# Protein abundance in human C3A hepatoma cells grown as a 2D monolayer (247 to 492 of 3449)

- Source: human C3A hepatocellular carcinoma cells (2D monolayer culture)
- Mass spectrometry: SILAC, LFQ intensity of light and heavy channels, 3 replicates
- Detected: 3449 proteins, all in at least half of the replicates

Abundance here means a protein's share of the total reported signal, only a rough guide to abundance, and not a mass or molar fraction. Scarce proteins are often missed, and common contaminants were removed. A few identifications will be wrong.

Gene	Protein name	Abundance (ppm)	Seen in
RPN2	Dolichyl-diphosphooligosaccharide--protein glycosyltransferase subunit 2	840	3/3
SERPINH1	Serpin H1	840	3/3
PRDX5	Peroxiredoxin-5, mitochondrial	840	3/3
ANP32B	Acidic leucine-rich nuclear phosphoprotein 32 family member B	840	3/3
DHCR24	Delta(24)-sterol reductase	840	3/3
ABAT	4-aminobutyrate aminotransferase, mitochondrial	840	3/3
RPL6	Large ribosomal subunit protein eL6	840	3/3
ATP5ME	ATP synthase F(0) complex subunit e, mitochondrial	830	3/3
RPL12	Large ribosomal subunit protein uL11	830	3/3
PRXL2A	Peroxiredoxin-like 2A	830	3/3
SNRPD3	Small nuclear ribonucleoprotein Sm D3	830	3/3
RPS13	Small ribosomal subunit protein uS15	820	3/3
EIF3A	Eukaryotic translation initiation factor 3 subunit A	820	3/3
VAT1	Synaptic vesicle membrane protein VAT-1 homolog	820	3/3
WDR1	WD repeat-containing protein 1	820	3/3
PA2G4	Proliferation-associated protein 2G4	820	3/3
EIF5A/EIF5AL1	Eukaryotic translation initiation factor 5A-1	810	3/3
ECI1	Enoyl-CoA delta isomerase 1, mitochondrial	810	3/3
AK4	Adenylate kinase 4, mitochondrial	810	3/3
COX6A1	Cytochrome c oxidase subunit 6A1, mitochondrial	810	3/3
CRYZ	Quinone oxidoreductase	810	3/3
SLC25A3	Solute carrier family 25 member 3	800	3/3
ACOT2	Acyl-coenzyme A thioesterase 2, mitochondrial	800	3/3
PSMD11	26S proteasome non-ATPase regulatory subunit 11	800	3/3
XRCC6	X-ray repair cross-complementing protein 6	800	3/3
USP14	Ubiquitin carboxyl-terminal hydrolase 14	800	3/3
NHERF1	Na(+)/H(+) exchange regulatory cofactor NHE-RF1	800	3/3
FBL	rRNA 2'-O-methyltransferase fibrillarin	800	3/3
TXNDC5	Thioredoxin domain-containing protein 5	790	3/3
RPL19	Large ribosomal subunit protein eL19	790	3/3
G6PD	Glucose-6-phosphate 1-dehydrogenase	790	3/3
SRSF3	Serine/arginine-rich splicing factor 3	790	3/3
RPL36	Large ribosomal subunit protein eL36	790	3/3
GPD1	Glycerol-3-phosphate dehydrogenase [NAD(+)], cytoplasmic	780	3/3
APMAP	Adipocyte plasma membrane-associated protein	780	3/3
PCBP2	Poly(rC)-binding protein 2	770	3/3
RPS17	Small ribosomal subunit protein eS17	770	3/3
SOD1	Superoxide dismutase [Cu-Zn]	770	3/3
SRP14	Signal recognition particle 14 kDa protein	760	3/3
CCT6A	T-complex protein 1 subunit zeta	760	3/3
LGALS3	Galectin-3	760	3/3
APEX1	DNA repair nuclease/redox regulator APEX1	760	3/3
RPL18A	Large ribosomal subunit protein eL20	760	3/3
ACADSB	Short/branched chain specific acyl-CoA dehydrogenase, mitochondrial	760	3/3
ANPEP	Aminopeptidase N	760	3/3
DSP	Desmoplakin	750	3/3
SCP2	Sterol carrier protein 2	750	3/3
FLNB	Filamin-B	750	3/3
RPS10	Small ribosomal subunit protein eS10	750	3/3
NONO	Non-POU domain-containing octamer-binding protein	750	3/3
HKDC1	Hexokinase HKDC1	740	3/3
CCT8	T-complex protein 1 subunit theta	740	3/3
TALDO1	Transaldolase	740	3/3
SAE1	SUMO-activating enzyme subunit 1	740	3/3
AFDN	Afadin	740	3/3
PTBP1	Polypyrimidine tract-binding protein 1	740	3/3
COX4I1	Cytochrome c oxidase subunit 4 isoform 1, mitochondrial	740	3/3
RPL13A	Large ribosomal subunit protein uL13	740	3/3
H2AC14/H2AC12/H2AJ/…	Histone H2A type 1-J	740	3/3
YWHAB	14-3-3 protein beta/alpha	740	3/3
RPS3	Small ribosomal subunit protein uS3	740	3/3
PSAP	Prosaposin	730	3/3
LONP1	Lon protease homolog, mitochondrial	730	3/3
HPD	4-hydroxyphenylpyruvate dioxygenase	730	3/3
TRAP1	Heat shock protein 75 kDa, mitochondrial	730	3/3
RPL21	Large ribosomal subunit protein eL21	730	3/3
DDOST	Dolichyl-diphosphooligosaccharide--protein glycosyltransferase 48 kDa subunit	720	3/3
ECH1	Delta(3,5)-Delta(2,4)-dienoyl-CoA isomerase, mitochondrial	720	3/3
UTRN	Utrophin	720	3/3
RCN1	Reticulocalbin-1	720	3/3
HMGA1	High mobility group protein HMG-I/HMG-Y	720	3/3
RPL27	Large ribosomal subunit protein eL27	720	3/3
RPL35A	Large ribosomal subunit protein eL33	720	3/3
ADH5	Alcohol dehydrogenase class-3	720	3/3
RPS23	Small ribosomal subunit protein uS12	720	3/3
STOM	Stomatin	720	3/3
ALYREF	THO complex subunit 4	720	3/3
ILF2	Interleukin enhancer-binding factor 2	710	3/3
LAMP1	Lysosome-associated membrane glycoprotein 1	710	3/3
RPL14	Large ribosomal subunit protein eL14	710	3/3
SKP1	S-phase kinase-associated protein 1	710	3/3
RPS24	Small ribosomal subunit protein eS24	710	3/3
RPS15A	Small ribosomal subunit protein uS8	710	3/3
CYB5B	Cytochrome b5 type B	710	3/3
LRPPRC	Leucine-rich PPR motif-containing protein, mitochondrial	710	3/3
FDPS	Farnesyl pyrophosphate synthase	710	3/3
UQCRC2	Cytochrome b-c1 complex subunit 2, mitochondrial	700	3/3
ABCC1	Multidrug resistance-associated protein 1	700	3/3
ACAT2	Acetyl-CoA acetyltransferase, cytosolic	700	3/3
FAH	Fumarylacetoacetase	700	3/3
RPS16	Small ribosomal subunit protein uS9	700	3/3
PABPC1	Polyadenylate-binding protein 1	700	3/3
DLST	Dihydrolipoyllysine-residue succinyltransferase component of 2-oxoglutarate dehydrogenase complex, mitochondrial	700	3/3
RAB6A	Ras-related protein Rab-6A	700	3/3
FUS	RNA-binding protein FUS	700	3/3
GALM	Galactose mutarotase	700	3/3
ILF3	Interleukin enhancer-binding factor 3	700	3/3
ALDH18A1	Delta-1-pyrroline-5-carboxylate synthase	700	3/3
DDX5	Probable ATP-dependent RNA helicase DDX5	700	3/3
WARS1	Tryptophan--tRNA ligase, cytoplasmic	690	3/3
GMDS	GDP-mannose 4,6 dehydratase	690	3/3
TPT1	Translationally-controlled tumor protein	690	3/3
FKBP3	Peptidyl-prolyl cis-trans isomerase FKBP3	690	3/3
MTCH2	Mitochondrial carrier homolog 2	690	3/3
RPS4X	Small ribosomal subunit protein eS4, X isoform	690	3/3
PCBP1	Poly(rC)-binding protein 1	680	3/3
RALY	RNA-binding protein Raly	680	3/3
SRSF2	Serine/arginine-rich splicing factor 2	680	3/3
KHDRBS1	KH domain-containing, RNA-binding, signal transduction-associated protein 1	680	3/3
PPIF	Peptidyl-prolyl cis-trans isomerase F, mitochondrial	680	3/3
RPL30	Large ribosomal subunit protein eL30	680	3/3
DECR1	2,4-dienoyl-CoA reductase [(3E)-enoyl-CoA-producing], mitochondrial	680	3/3
ATP1A1	Sodium/potassium-transporting ATPase subunit alpha-1	680	3/3
TMSB10	Thymosin beta-10	680	3/3
GNS	N-acetylglucosamine-6-sulfatase	680	3/3
CYB5R3	NADH-cytochrome b5 reductase 3	670	3/3
DDX21	Nucleolar RNA helicase 2	670	3/3
RPL10A	Large ribosomal subunit protein uL1	670	3/3
HSD17B12	Very-long-chain 3-oxoacyl-CoA reductase	670	3/3
YWHAQ	14-3-3 protein theta	670	3/3
TMED2	Transmembrane emp24 domain-containing protein 2	670	3/3
RPL9	Large ribosomal subunit protein uL6	670	3/3
PYCR1	Pyrroline-5-carboxylate reductase 1, mitochondrial	670	3/3
HYOU1	Hypoxia up-regulated protein 1	670	3/3
SURF4	Surfeit locus protein 4	660	3/3
RPL32	Large ribosomal subunit protein eL32	660	3/3
TPD52L2	Tumor protein D54	660	3/3
ECI2	Enoyl-CoA delta isomerase 2	660	3/3
AARS1	Alanine--tRNA ligase, cytoplasmic	660	3/3
NAP1L1	Nucleosome assembly protein 1-like 1	660	3/3
NANS	N-acetylneuraminate-9-phosphate synthase	660	3/3
AIFM1	Apoptosis-inducing factor 1, mitochondrial	660	3/3
CAT	Catalase	650	3/3
CYB5A	Cytochrome b5	650	3/3
AKR1D1	Aldo-keto reductase family 1 member D1	650	3/3
UBA1	Ubiquitin-like modifier-activating enzyme 1	650	3/3
NAP1L4	Nucleosome assembly protein 1-like 4	650	3/3
FAU	Ubiquitin-like FUBI-ribosomal protein eS30 fusion protein	640	3/3
CCT2	T-complex protein 1 subunit beta	640	3/3
CCT7	T-complex protein 1 subunit eta	640	3/3
EIF4A3	Eukaryotic initiation factor 4A-III	630	3/3
ALDH7A1	Alpha-aminoadipic semialdehyde dehydrogenase	630	3/3
ACADVL	Very long-chain specific acyl-CoA dehydrogenase, mitochondrial	630	3/3
COASY	Bifunctional coenzyme A synthase	630	3/3
RSL1D1	Ribosomal L1 domain-containing protein 1	630	3/3
SSB	Lupus La protein	630	3/3
MAT2A	S-adenosylmethionine synthase isoform type-2	630	3/3
CHD4	Chromodomain-helicase-DNA-binding protein 4	630	3/3
SUMO2	Small ubiquitin-related modifier 2	630	3/3
SRSF7	Serine/arginine-rich splicing factor 7	630	3/3
TUBB2B	Tubulin beta-2B chain	620	3/3
S100A1	Protein S100-A1	620	3/3
PC	Pyruvate carboxylase, mitochondrial	620	3/3
ACSL4	Long-chain-fatty-acid--CoA ligase 4	620	3/3
SUB1	Activated RNA polymerase II transcriptional coactivator p15	610	3/3
MOGS	Mannosyl-oligosaccharide glucosidase	610	3/3
PLIN3	Perilipin-3	610	3/3
RPL10	Large ribosomal subunit protein uL16	610	3/3
SERPINB6	Serpin B6	600	3/3
NUDT5	ADP-sugar pyrophosphatase	600	3/3
RPL17	Large ribosomal subunit protein uL22	600	3/3
RPS25	Small ribosomal subunit protein eS25	600	3/3
DLD	Dihydrolipoyl dehydrogenase, mitochondrial	600	3/3
RPS11	Small ribosomal subunit protein uS17	600	3/3
HNRNPL	Heterogeneous nuclear ribonucleoprotein L	600	3/3
ATP5PF	ATP synthase peripheral stalk subunit F6, mitochondrial	600	3/3
GSR	Glutathione reductase, mitochondrial	600	3/3
PPP2R1A	Serine/threonine-protein phosphatase 2A 65 kDa regulatory subunit A alpha isoform	600	3/3
SND1	Staphylococcal nuclease domain-containing protein 1	600	3/3
SLC25A13	Electrogenic aspartate/glutamate antiporter SLC25A13, mitochondrial	600	3/3
ATP5MF	ATP synthase F(0) complex subunit f, mitochondrial	600	3/3
VDAC3	Non-selective voltage-gated ion channel VDAC3	590	3/3
CNPY2	Protein canopy homolog 2	590	3/3
SLC25A5	ADP/ATP translocase 2	590	3/3
CTSA	Lysosomal protective protein	590	3/3
LAP3	Cytosol aminopeptidase	580	3/3
SEC22B	Vesicle-trafficking protein SEC22b	580	3/3
NUTF2	Nuclear transport factor 2	580	3/3
LGALS3BP	Galectin-3-binding protein	580	3/3
VAPA	Vesicle-associated membrane protein-associated protein A	580	3/3
GNB2	Guanine nucleotide-binding protein G(I)/G(S)/G(T) subunit beta-2	580	3/3
IMMT	MICOS complex subunit MIC60	580	3/3
AKR1B10	Aldo-keto reductase family 1 member B10	580	3/3
AKR1C3	Aldo-keto reductase family 1 member C3	570	3/3
STIP1	Stress-induced-phosphoprotein 1	570	3/3
RBMX	RNA-binding motif protein, X chromosome	570	3/3
RPS9	Small ribosomal subunit protein uS4	570	3/3
GARS1	Glycine--tRNA ligase	570	3/3
GNB1	Guanine nucleotide-binding protein G(I)/G(S)/G(T) subunit beta-1	570	3/3
EBP	3-beta-hydroxysteroid-Delta(8),Delta(7)-isomerase	570	3/3
NOP56	Nucleolar protein 56	570	3/3
CPVL	Probable serine carboxypeptidase CPVL	570	3/3
MAPRE1	Microtubule-associated protein RP/EB family member 1	560	3/3
HNRNPF	Heterogeneous nuclear ribonucleoprotein F	560	3/3
AKR7A2	Aflatoxin B1 aldehyde reductase member 2	560	3/3
UGGT1	UDP-glucose:glycoprotein glucosyltransferase 1	560	3/3
PEPD	Xaa-Pro dipeptidase	560	3/3
NARS1	Asparagine--tRNA ligase, cytoplasmic	560	3/3
SNRPB/SNRPN	Small nuclear ribonucleoprotein-associated proteins B and B'	560	3/3
PSME1	Proteasome activator complex subunit 1	560	3/3
ACSS3	Acyl-CoA synthetase short-chain family member 3, mitochondrial	550	3/3
FLNA	Filamin-A	550	3/3
EIF6	Eukaryotic translation initiation factor 6	550	3/3
RPS12	Small ribosomal subunit protein eS12	550	3/3
ACSF2	Medium-chain acyl-CoA ligase ACSF2, mitochondrial	550	3/3
EPRS1	Bifunctional glutamate/proline--tRNA ligase	550	3/3
GSTK1	Glutathione S-transferase kappa 1	550	3/3
ILVBL	2-hydroxyacyl-CoA lyase 2	540	3/3
SLC3A2	Amino acid transporter heavy chain SLC3A2	540	3/3
PSMA5	Proteasome subunit alpha type-5	540	3/3
ATAD3A	ATPase family AAA domain-containing protein 3A	540	3/3
ASS1	Argininosuccinate synthase	540	3/3
SEC13	Protein SEC13 homolog	540	3/3
ANP32A	Acidic leucine-rich nuclear phosphoprotein 32 family member A	540	3/3
FKBP1A	Peptidyl-prolyl cis-trans isomerase FKBP1A	530	3/3
UBE2N	Ubiquitin-conjugating enzyme E2 N	530	3/3
SYNCRIP	Heterogeneous nuclear ribonucleoprotein Q	530	3/3
AP2A2	AP-2 complex subunit alpha-2	530	3/3
H2AX	Histone H2AX	530	2/3
H1-5	Histone H1.5	530	3/3
YARS1	Tyrosine--tRNA ligase, cytoplasmic	530	3/3
RPL34	Large ribosomal subunit protein eL34	530	3/3
PSMA4	Proteasome subunit alpha type-4	530	3/3
MYH10	Myosin-10	520	3/3
NSFL1C	NSFL1 cofactor p47	520	3/3
RO60	RNA-binding protein RO60	520	3/3
PSME2	Proteasome activator complex subunit 2	520	3/3
ARF4	ADP-ribosylation factor 4	520	3/3
DKC1	H/ACA ribonucleoprotein complex subunit DKC1	520	3/3
SDHA	Succinate dehydrogenase [ubiquinone] flavoprotein subunit, mitochondrial	520	3/3
CCT5	T-complex protein 1 subunit epsilon	520	3/3
UGP2	UTP--glucose-1-phosphate uridylyltransferase	520	3/3
BSG	Basigin	520	3/3
DCXR	L-xylulose reductase	520	3/3
ARF1/ARF3	ADP-ribosylation factor 1	520	3/3
EWSR1	RNA-binding protein EWS	510	3/3
RPL29	Large ribosomal subunit protein eL29	510	3/3
SLC25A1	Tricarboxylate transport protein, mitochondrial	510	3/3
SNRPD1	Small nuclear ribonucleoprotein Sm D1	510	3/3
PTRH2	Peptidyl-tRNA hydrolase 2, mitochondrial	510	3/3
ACY1	Aminoacylase-1	510	3/3
MPST	3-mercaptopyruvate sulfurtransferase	510	3/3
OLA1	Obg-like ATPase 1	510	3/3
PRKDC	DNA-dependent protein kinase catalytic subunit	510	3/3
RPL35	Large ribosomal subunit protein uL29	510	3/3
ASGR1	Asialoglycoprotein receptor 1	510	3/3